## AP5S1 – AP-5 complex subunit sigma-1, Homo sapiens

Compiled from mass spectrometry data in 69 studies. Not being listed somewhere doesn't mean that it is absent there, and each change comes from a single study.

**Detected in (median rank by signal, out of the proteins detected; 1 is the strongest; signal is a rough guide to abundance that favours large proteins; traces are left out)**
  vertebra; no. 2300 of 5700 (1 study)
  soleus muscle; no. 2400 of 5800 (1 study)
  iPSC-derived cardiomyocytes; no. 2800 of 6400 (2 studies, 1800 to 3700)
  jejunal enterocytes; no. 3000 of 6200 (1 study)
  colorectal tumor; no. 3800 of 10000 (1 study)
  organotypic epidermis; no. 3300 of 6700 (1 study)
  monocyte-derived macrophages; no. 3300 of 5900 (3 studies, 3200 to 3300)
  pelvis; no. 3200 of 5400 (1 study)
  ovarian tumor; no. 4100 of 8900 (1 study)
  IMR-90 cells; no. 3900 of 7500 (1 study)
  iPSC-derived microglia; no. 3700 of 6700 (2 studies, 2900 to 4500)
  jejunal mucosa; no. 3600 of 6400 (1 study)
  THP-1 macrophages; no. 3400 of 5600 (1 study)
  microglia; no. 3900 of 7200 (1 study)
  skull; no. 3500 of 5100 (1 study)
  lung; no. 4900 of 9800 (2 studies, 4600 to 5100)
  jejunal enteroids; no. 4100 of 6700 (1 study)
  glioma stem cells; no. 4400 of 7000 (1 study)
  mobilized peripheral blood CD34+ cells; no. 4800 of 8300 (1 study)
  RKO cells; no. 4600 of 7300 (1 study)
  leukemic stem/progenitor cells; no. 4900 of 7800 (1 study)
  hESC-derived organoids; no. 4700 of 7200 (1 study)
  RC-K8 cells; no. 5000 of 7800 (1 study)
  SaOS-2 cells; no. 4800 of 7000 (1 study)
  melanoma cells; no. 4900 of 7400 (1 study)
  PANC-1 cells; no. 5300 of 8400 (1 study)
  MDA-MB-231 cells; no. 5600 of 9300 (3 studies, 3800 to 6300)
  HEK293T cells; no. 5600 of 9000 (4 studies, 4500 to 6700)
  SK-MEL-28 cells; no. 6100 of 11000 (1 study)
  HEK293 cells; no. 5400 of 8400 (2 studies, 4700 to 6200)
  OCI-Ly1 cells; no. 5400 of 7900 (1 study)
  PC-3 cells; no. 5300 of 7700 (2 studies, 4500 to 6200)
  induced pluripotent stem cells; no. 5500 of 8000 (3 studies, 5400 to 5600)
  U2OS cells; no. 6000 of 9300 (2 studies, 5700 to 6400)
  iPSC-derived macrophages; no. 6100 of 9100 (1 study)
  lymphoma cell lines; no. 6300 of 9100 (1 study)
  MDA-MB-468 cells; no. 6800 of 11000 (1 study)
  DLD-1 cells; no. 6400 of 9300 (2 studies, 6200 to 6500)
  Huh7 cells; no. 7100 of 11000 (1 study)
  LS180 cells; no. 7300 of 11000 (1 study)
  1321N1 cells; no. 7400 of 11000 (1 study)

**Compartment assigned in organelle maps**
  cytosol; NCI-H1975 cells, NCI-H2009 cells, SGBS adipocytes
  lysosome; HEK293 cells

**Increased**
  adrenocortical tumour vs normal adrenal tissue [adrenal gland tissue from children]: 1.6× (n=32)
  auxin-induced UPF1 depletion (12 h) vs DMSO [human HCT116 cells with auxin-inducible degron-tagged UPF1]: 1.7× (n=3)
  auxin-induced UPF1 depletion (24 h) vs DMSO [human HCT116 cells with auxin-inducible degron-tagged UPF1]: 2.3× (n=4)
  hydrogen peroxide (2 h, lysed 24 h later) vs untreated [proliferative early-passage human IMR90 lung fibroblasts]: 1.6× (n=3)
  Ngn2-induced neurons (18 days) vs hiPSCs [human hiPSC-derived Ngn2-induced neurons vs human hiPSCs]: 3.3× (n=2)
  passage 0 vs day 17 of differentiation [human induced pluripotent stem cells differentiated into keratinocytes in culture]: 1.9× (n=5)
  day 21 of differentiation vs day 0 iPSCs [human Ff-I01 iPSCs differentiated into hepatocyte-like cells in 2D culture]: 2.1× (n=3)
  long-term estrogen-deprived (LTED) vs parental, both serum-starved and unstimulated [human MCF7 breast cancer cells]: 1.7× (n=3)
  3 nM carfilzomib (16 h) vs DMSO [human OPM2 multiple myeloma cells]: 2.4× (n=3)
  PC3 prostate cancer cells vs benign RWPE-1 cells, both in MEM [human PC3 prostate cancer cells vs human RWPE-1 benign prostate epithelial cells]: 1.8× (n=3)
  day 18 vs day 0 of neuronal induction, 3D culture [human ReNcell neural stem cells differentiated into neurons]: 1.5× (n=2)
  differentiation for 10 days vs undifferentiated, wild type [human SH-SY5Y neuroblastoma cells]: 1.7× (n=3)

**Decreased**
  5 µM FRB44 vs untreated [patient-derived GNS166 glioma stem cells cultured as adherent neural stem cell cultures]: 2.3× (n=4)
  CB039 (24 h) vs DMSO [human HCT-116 colon cancer cells]: 1.7× (n=4)
  hypoxia (1% O2, 1 week) vs normoxia (21% O2) [human HEK293 wild-type cells]: 1.6× (n=3)
  chronic heat stress 39 °C for 4 days vs 37 °C, wild type [human HEK293T cells]: 1.6× (n=3)
  chronic heat stress 39 °C for 1 day vs 37 °C, Hsp90α knockout [human HEK293T cells]: 1.6× (n=3)
  chronic heat stress 39 °C for 4 days vs 37 °C, Hsp90α knockout [human HEK293T cells]: 1.6× (n=3)
  Torin2 (24 h) vs DMSO [human HMC3 microglial cells]: 2.1× (n=3)
  iPSC 201B7 vs parental dermal fibroblasts [human induced pluripotent stem cells 201B7 vs human dermal fibroblasts HDF1388 in culture]: 2.3× (n=3)
  day 60 vs day 5 of maturation, wild type [human iPSC-derived cardiomyocytes]: quantified only in WT day 5 (n=3)
  tamoxifen-resistant (TAMR) vs parental, both serum-starved and unstimulated [human MCF7 breast cancer cells]: 1.7× (n=3)
  E14 (1 µM, 18 h) vs DMSO [human MM.1S multiple myeloma cells]: 1.8× (n=4)
  5 uM brequinar (24 h) vs DMSO [human PaTu-8988T pancreatic cancer cells]: 1.8× (n=3)
  JNJ-64619178 plus indisulam (96 h) vs DMSO [human PSN1 pancreatic cancer cells]: 2.2× (n=8)
  10 µM TBBPA vs DMSO (8 days) [in vitro differentiated human SGBS adipocytes]: 1.6× (n=4)
  EL133 vs DMSO [human U2OS cells]: 1.6× (n=4)
  Bardoxolone vs DMSO [human U2OS cells]: 1.7× (n=4)

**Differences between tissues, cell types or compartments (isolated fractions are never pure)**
  late vs early endosomes, infected without amphotericin B [Homo sapiens A549 cells]: 4.3× higher (n=3)
  membrane/organelle fraction vs cytosol, resting cells [Homo sapiens CD4+ T cells]: 2.2× lower (n=3)